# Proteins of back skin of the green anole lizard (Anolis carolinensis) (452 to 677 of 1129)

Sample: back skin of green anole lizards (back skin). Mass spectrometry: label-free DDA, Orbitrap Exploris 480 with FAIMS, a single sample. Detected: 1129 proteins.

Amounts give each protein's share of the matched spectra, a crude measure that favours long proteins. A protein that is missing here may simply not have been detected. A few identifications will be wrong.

gene or accession	name	share (ppm)
FBLN5	Fibulin-5	460
pi16	SCP domain-containing protein	460
HNRNPL	Heterogeneous nuclear ribonucleoprotein L	460
rpl5	Large ribosomal subunit protein uL18 C-terminal eukaryotes domain-containing protein	460
FMOD	Fibromodulin	460
ruvbl2	RuvB-like helicase	460
fh	Fumarate hydratase, mitochondrial	460
ERLIN2	ER lipid raft associated 2	460
RAB11A	Ras-related protein Rab-11A	460
RPS27A	Ubiquitin-ribosomal protein eS31 fusion protein	460
rpl12	Large ribosomal subunit protein uL11	460
psmc5	26S proteasome regulatory subunit 8	460
EIF3D	Eukaryotic translation initiation factor 3 subunit D	460
PGM2	Phosphoglucomutase 2	460
PSMD3	Proteasome 26S subunit, non-ATPase 3	460
MAPK1	Mitogen-activated protein kinase	460
rhoa	Ras homolog family member A	460
MAPRE1	Microtubule-associated protein RP/EB family member 1	460
nudt9	Nudix hydrolase domain-containing protein	460
ACADL	Acyl-CoA dehydrogenase long chain	460
RBP5	Retinol binding protein 5	460
LOC100552508	Ras homolog family member C	460
A0A803T360	Enolase	460
MCCC2	methylcrotonoyl-CoA carboxylase	460
ppp1cb	Serine/threonine-protein phosphatase	460
rhoc	Ras homolog family member C	460
A0A803SS65	RNA helicase	460
ARHGDIA	Rho GDP-dissociation inhibitor 1	460
plch1	Amine oxidase	460
cavin2	Caveolae associated protein 2	460
rpl19	Ribosomal protein L19	460
CRYBG1	Crystallin beta-gamma domain containing 1	460
rpl8	Large ribosomal subunit protein uL2	460
DCTN2	Dynactin subunit 2	460
A0A803SLM5	Spectrin alpha, non-erythrocytic 1	460
H9GD78	VWFA domain-containing protein	460
SERPINF1	Serpin family F member 1	460
A0A803SZ13	enoyl-CoA hydratase	460
NAP1L4	Nucleosome assembly protein 1 like 4	460
LOC100556619	Uridine 5'-monophosphate synthase	460
AGL	Glycogen debranching enzyme	460
FKBP10	peptidylprolyl isomerase	460
ACLY	ATP-citrate synthase	460
KIF5B	Kinesin-like protein	460
DDX1	ATP-dependent RNA helicase DDX1	460
NSF	Vesicle-fusing ATPase	460
PDIA4	Protein disulfide-isomerase A4	460
napa	NSF attachment protein alpha	460
col18a1	FZ domain-containing protein	460
UQCRC1	Ubiquinol-cytochrome c reductase core protein 1	460
ARHGAP1	Rho GTPase activating protein 1	460
RUVBL1	RuvB-like helicase	460
PRPS2	Ribose-phosphate pyrophosphokinase 2	460
ndrg2	Protein NDRG2	460
LOC100563880	17-beta-hydroxysteroid dehydrogenase 14	460
MARS1	Methionine--tRNA ligase, cytoplasmic	460
KNG1	Kininogen 1	460
SF3B3	Splicing factor 3B subunit 3	460
LOC100561299	DJ-1/PfpI domain-containing protein	460
SERPINH1	Serpin H1	460
LOC100552939	alcohol dehydrogenase	460
polg2	Probable ATP-dependent RNA helicase DDX5	460
RPS15A	Small ribosomal subunit protein uS8	460
LAMB2	Laminin subunit beta 2	460
H9GDE8	Acidic leucine-rich nuclear phosphoprotein 32 family member	460
psmb6	Proteasome subunit beta	460
rab2a	Ras-related protein Rab-2A	460
tpt1	TCTP domain-containing protein	460
PSMD1	26S proteasome non-ATPase regulatory subunit 1	460
AARS	Alanine--tRNA ligase	460
LRPPRC	Leucine rich pentatricopeptide repeat containing	460
KPNB1	Karyopherin subunit beta 1	460
EFTUD2	116 kDa U5 small nuclear ribonucleoprotein component	460
LOC100562923	Glutathione S-transferase	460
SNX2	Sorting nexin-2	460
MAT1A	S-adenosylmethionine synthase	460
NAP1L1	Nucleosome assembly protein 1 like 1	460
prdx1	Peroxiredoxin-1	460
rpl9	Large ribosomal subunit protein uL6	460
CRYL1	L-gulonate 3-dehydrogenase	390
ACADM	Medium-chain specific acyl-CoA dehydrogenase, mitochondrial	390
RPN1	Dolichyl-diphosphooligosaccharide--protein glycosyltransferase subunit 1	390
LOC100563852	Amine oxidase	390
LOC103280323	Hydroxysteroid 17-beta dehydrogenase 14	390
S100A11	S100 calcium binding protein A11	390
MAT2B	Methionine adenosyltransferase 2 subunit beta	390
SFXN3	Sidoreflexin	390
SERPIND1	Serpin family D member 1	390
rab32	Ras-related protein Rab	390
VPS4B	Vacuolar protein sorting 4 homolog B	390
NDUFS1	NADH-ubiquinone oxidoreductase 75 kDa subunit, mitochondrial	390
prkacb	cAMP-dependent protein kinase	390
COL5A2	Collagen type V alpha 2 chain	390
SERPINC1	Serpin family C member 1	390
CLIC4	Chloride intracellular channel protein	390
G1KDN1	Uncharacterized protein	390
RPL21	60S ribosomal protein L21	390
EIF3F	Eukaryotic translation initiation factor 3 subunit F	390
LOC100564288	cathepsin X	390
LOC100562775	Histone H2A	390
SSB	Small RNA binding exonuclease protection factor La	390
RAB1A	Ras-related protein Rab-1A	390
A0A803TBS8	Annexin	390
PRDX2	Peroxiredoxin 2	390
H9GC37	PX domain-containing protein	390
HMGB2	High mobility group box 2	390
psmd7	MPN domain-containing protein	390
H9GDK3	Talin 2	390
LOC100565228	ADP-ribosylation factor	390
rps16	40S ribosomal protein S16	390
MCCC1	Methylcrotonoyl-CoA carboxylase 1	390
ACSL1	Long-chain-fatty-acid--CoA ligase	390
rps5	Small ribosomal subunit protein uS7	390
LARS1	leucine--tRNA ligase	390
VPS26A	VPS26, retromer complex component A	390
thrap3	Thyroid hormone receptor associated protein 3	390
LOC100559168	Carboxylic ester hydrolase	390
IQGAP2	IQ motif containing GTPase activating protein 2	390
PSME2	Proteasome activator complex subunit 2	390
IVD	Isovaleryl-CoA dehydrogenase, mitochondrial	390
COX4I1	Cytochrome c oxidase subunit 4	390
LOC100551599	Regucalcin	390
UGP2	UTP--glucose-1-phosphate uridylyltransferase	390
ADSL	Adenylosuccinate lyase	390
MDH1	Malate dehydrogenase	390
ALDH1A1	aldehyde dehydrogenase (NAD(+))	390
kars1	Lysine--tRNA ligase	390
UNC45A	Unc-45 myosin chaperone A	390
KHSRP	KH-type splicing regulatory protein	390
H9GCD9	Myosin tail domain-containing protein	390
TALDO1	Transaldolase	390
HP1BP3	Heterochromatin protein 1-binding protein 3	390
LOC100558292	H15 domain-containing protein	390
H9GEC0	Trifunctional enzyme subunit beta, mitochondrial	390
ddx39a	RNA helicase	390
akr1a1	alcohol dehydrogenase (NADP(+))	390
ADD1	Adducin 1	390
DHX9	RNA helicase	390
eif4b	RRM domain-containing protein	390
A0A803U0S6	EF-hand domain-containing protein	390
A0A803TRI3	Arachidonate lipoxygenase 3	390
ACOT9	Acyl-CoA thioesterase 9	390
USO1	General vesicular transport factor p115	390
ITGA6	Integrin subunit alpha 6	390
camk2d	calcium/calmodulin-dependent protein kinase	390
LOC100558735	Carboxymethylenebutenolidase homolog	390
PSMD12	Proteasome 26S subunit, non-ATPase 12	390
ACAT1	acetyl-CoA C-acetyltransferase	390
EIF3L	Eukaryotic translation initiation factor 3 subunit L	390
ATP5PO	ATP synthase subunit O, mitochondrial	390
hnrnpc	RRM domain-containing protein	390
METAP2	Methionine aminopeptidase 2	390
GARS1	Glycine--tRNA ligase	390
SEC31A	Protein transport protein Sec31A	390
A0A803SPT8	Beta/gamma crystallin 'Greek key' domain-containing protein	390
NCEH1	Neutral cholesterol ester hydrolase 1	390
RPS20	Small ribosomal subunit protein uS10	390
ACAT2	acetyl-CoA C-acetyltransferase	390
LOC100554736	Uncharacterized protein	390
IARS1	isoleucine--tRNA ligase	390
MEMO1	Protein MEMO1	390
plg	Plasminogen	390
CARMIL1	Capping protein regulator and myosin 1 linker 1	390
MYEF2	Myelin expression factor 2	390
IMPDH2	Inosine-5'-monophosphate dehydrogenase	390
PEPD	Xaa-Pro dipeptidase	390
A0A803SQ69	Calponin-homology (CH) domain-containing protein	390
GMPS	GMP synthase (glutamine-hydrolyzing)	390
ETFB	Electron transfer flavoprotein subunit beta	390
H9GAF2	EF-hand domain-containing protein	390
AASS	Aminoadipate-semialdehyde synthase	390
PSME1	Proteasome activator complex subunit 1	330
alad	Delta-aminolevulinic acid dehydratase	330
LOC100554472	Epoxide hydrolase	330
NT5C1B	5'-nucleotidase, cytosolic IB	330
atp5pb	ATP synthase subunit b	330
EIF2S1	Eukaryotic translation initiation factor 2 subunit 1	330
tpd52	Tumor protein D52	330
H9G4I3	Sepiapterin reductase	330
LOC100557315	Keratin	330
H9GPU5	Nidogen 2	330
LOC100556014	Microtubule-associated protein	330
CALU	Calumenin	330
RAP1B	small monomeric GTPase	330
rps7	40S ribosomal protein S7	330
H9GTU3	Uncharacterized protein	330
A0A803TGP2	Dipeptidyl aminopeptidase III	330
A0A803T3H3	NADP-dependent oxidoreductase domain-containing protein	330
PCBP2	Poly(rC) binding protein 2	330
dynll2	Dynein light chain	330
DGKA	Diacylglycerol kinase	330
rpl15	Ribosomal protein L15	330
pcna	Proliferating cell nuclear antigen	330
tubb4a	Tubulin/FtsZ GTPase domain-containing protein	330
LOC100558171	Keratin	330
CAMTA1	Calmodulin binding transcription activator 1	330
CPNE3	Copine 3	330
LOC100558368	Keratin	330
rpl32	60S ribosomal protein L32	330
A0A803SN64	Aminopeptidase	330
LOC103279234	Melanoregulin	330
PSMC1	Proteasome 26S subunit, ATPase 1	330
A0A803TQR4	Tropomyosin 3	330
LOC100563808	IF rod domain-containing protein	330
RTN4	Reticulon	330
MBP	Myelin basic protein	330
RPL11	Large ribosomal subunit protein uL5	330
psmd13	26S proteasome non-ATPase regulatory subunit 13	330
ADA	Adenosine deaminase	330
mpi	Mannose-6-phosphate isomerase	330
RTCB	RNA-splicing ligase RtcB homolog	330
rpl35	Large ribosomal subunit protein uL29	330
RAB5A	small monomeric GTPase	330
RARS1	Arginine--tRNA ligase, cytoplasmic	330
LOC100557568	Cytochrome P450 2G1-like	330
NQO1	NAD(P)H dehydrogenase [quinone] 1	330
ARCN1	Coatomer subunit delta	330
ERP44	Endoplasmic reticulum protein 44	330
EIF3B	Eukaryotic translation initiation factor 3 subunit B	330
SEPTIN8	Septin	330
PPM1B	Protein phosphatase, Mg2+/Mn2+ dependent 1B	330
LOC100565204	NAC-A/B domain-containing protein	330
SCUBE1	Signal peptide, CUB domain and EGF like domain containing 1	330
H9GD59	Protein kinase domain-containing protein	330
TBCC	Tubulin folding cofactor C	330
sub1	Activated RNA polymerase II transcriptional coactivator p15	330